# Dmel\CG9837 (Uncharacterized protein, isoform D), Drosophila melanogaster

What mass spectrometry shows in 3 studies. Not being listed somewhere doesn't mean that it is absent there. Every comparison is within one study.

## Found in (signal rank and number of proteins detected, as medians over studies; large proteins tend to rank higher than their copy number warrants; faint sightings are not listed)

• prepupa | no. 2300 of 6900 (1 study)

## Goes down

• fat body of third instar Drosophila melanogaster larvae | POLγ exonuclease-deficient mtDNA mutator vs tamas wild-type control | 4.4x (n=4)
• indirect flight muscles of adult Drosophila melanogaster | salm knockdown vs wild type | 2.4x (n=2)
• whole third instar Drosophila melanogaster larvae | POLγ exonuclease-deficient mtDNA mutator vs tamas wild-type control | 1.9x (n=4)